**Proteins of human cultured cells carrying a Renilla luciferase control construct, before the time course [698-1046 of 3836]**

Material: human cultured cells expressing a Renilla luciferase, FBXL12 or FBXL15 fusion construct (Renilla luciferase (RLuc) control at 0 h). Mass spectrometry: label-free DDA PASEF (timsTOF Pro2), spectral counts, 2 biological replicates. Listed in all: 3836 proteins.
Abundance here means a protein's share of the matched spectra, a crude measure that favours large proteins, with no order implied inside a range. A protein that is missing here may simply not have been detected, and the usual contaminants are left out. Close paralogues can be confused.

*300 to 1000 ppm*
- ACOT7
- ACSM3
- ACTL6A
- ACTR2
- ADSL
- AGL
- AHSA1
- AKR7A2
- ANP32B
- ANXA6
- AP1G1
- AP2M1
- API5
- APRT
- ARHGDIA
- ARHGEF1
- ARHGEF2
- ARL8B
- BAG2
- BCAP31
- BCLAF1
- BLVRA
- BMP2K
- BOP1
- BSG
- BTF3
- BYSL
- CAPNS1
- CCAR1
- CCDC47
- CD2AP
- CHCHD3
- CLASP2
- CLUH
- CNOT1
- COPG1
- COPG2
- COX4I1
- CPOX
- CPSF3
- CRYZ
- CSNK2B
- CTPS1
- CTSD
- CYB5R3
- DDX23
- DDX42
- DDX46
- DECR1
- DIS3
- DUT
- DYNC1I2
- ECHS1
- ECI2
- EIF2B4
- EIF3H
- EIF3J
- ELP1
- ERO1A
- ERP29
- EXOSC10
- FAF2
- FDXR
- FKBP3
- FLOT1
- FTSJ3
- G3BP2
- GATD3
- GDI1
- GFM1
- GLO1
- GNB2
- GNPDA1
- GOLGA2
- GRB2
- GRHPR
- GSTK1
- GTPBP4
- HARS1
- HBS1L
- HMBS
- HNRNPDL
- KDM1A
- KHDRBS1
- KIF2C
- KPNA6
- LMNB2
- LYAR
- MAGEB2
- MAT2A
- METAP1
- MIF
- MOV10
- MTCH2
- NAA10
- NAA50
- NACA
- NAP1L4
- NCAPD2
- NNT
- NOLC1
- NSDHL
- NUP133
- NXF1
- OSBP
- OTUB1
- OXCT1
- PBK
- PCM1
- PDHB
- PDS5A
- PES1
- PGAM5
- PGM2
- PHF6
- PHGDH
- PICALM
- PKLR
- PLOD1
- PLOD3
- PLRG1
- PMPCB
- PNPT1
- POLR1A
- PPAT
- PPIL2
- PPME1
- PPP5C
- PRDX3
- PRDX5
- PRKAR2B
- PRPS1
- PSAT1
- PSMD14
- PSME2
- PSME3
- PTGES3
- PTPN1
- PWP2
- PYCR2
- RAB2A
- RAD23B
- RBM12
- RBM28
- RDX
- RFC5
- RHOA
- RHOG
- RPL11
- RPL24
- RPL30
- RPL35
- RPL37A
- RPL38
- RPS15
- RPS20
- RPS27
- RPS28
- RRM2
- SACM1L
- SAE1
- SAR1A
- SBDS
- SDHB
- SEC23B
- SEH1L
- SEPTIN9
- SERPINB1
- SFXN1
- SLIRP
- SMARCA4
- SMC2
- SMS
- SNAP29
- SNRNP40
- SNRPA1
- SNRPD2
- SNRPD3
- SOD2
- SRP72
- SRPK1
- SRPRA
- STMN1
- SUPT6H
- TBRG4
- TCOF1
- THOC2
- THRAP3
- TK1
- TOMM34
- TPM4
- TPX2
- TRA2B
- TRIM25
- TRMT2A
- TYMS
- U2SURP
- UBE2I
- UGGT1
- UNC13D
- USP10
- UTP14A
- WDR75
- XPOT

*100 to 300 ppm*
- ACADM
- ACO1
- ACP1
- ACTR1A
- ADD1
- ADSS2
- ALDH1B1
- ALDH9A1
- ALYREF
- ANKHD1
- ANXA7
- APEH
- AQR
- ARPC1B
- ASH2L
- ATP5F1C
- ATXN10
- CDC42
- CEBPZ
- CIAPIN1
- CLIC2
- CMBL
- CNBP
- CNN2
- COPS4
- CORO1B
- CPSF1
- CSK
- CSNK2A2
- CTSC
- CUL2
- CYRIB
- DBN1
- DCTN2
- DDOST
- DFFA
- DNAJC8
- DRG1
- EBNA1BP2
- ECH1
- EEF1B2
- EHD1
- EIF2B1
- EIF3F
- EIF4H
- EIF6
- ELAC2
- EMC1
- ERP44
- EWSR1
- FKBP1A
- FXR1
- GALE
- GLOD4
- H2AZ1/H2AZ2
- HDAC2
- HEXB
- HNRNPLL
- IDH3A
- KIF11
- KIF4A
- KPNA4
- KTN1
- LBR
- MCTS1
- MRTO4
- MYL4
- NAPA
- NOL6
- NOMO2
- NSF
- NUDCD1
- NUDT21
- OCIAD1
- PDHA1
- PITPNB
- PLK1
- PMPCA
- POLD1
- PPIF
- PPIH
- PPP2R2A
- PSMA3
- PSMB3
- PSMD7
- PSMG1
- PTBP3
- PUS7
- RALY
- RECQL
- RIF1
- RPA2
- RPL14
- RPL27A
- RPL35A
- RPS21
- RPS24
- RPS26
- RRP1B
- SAMSN1
- SARNP
- SCFD1
- SDF2L1
- SEC13
- SEC23A
- SNRPA
- SNW1
- SPCS2
- SPTAN1
- SQSTM1
- SRP54
- SRPRB
- SRRM1
- SRSF9
- SSR4
- STAT1
- STAT3
- STXBP2
- SUCLG2
- TAF15
- TARDBP
- TBCE
- THOP1
- THUMPD1
- TIMM50
- TOP2B
- TPP1
- TRMT10C
- TSN
- TWF2
- TXLNA
- TXNRD2
- UBE2K
- UBE2N
- UBE2V1
- UBTF
- UGDH
- UNC45A
- USP9X
- WDR43
- YTHDF2
- ZC3H15
- ZFR
- ZNF326
- ZYX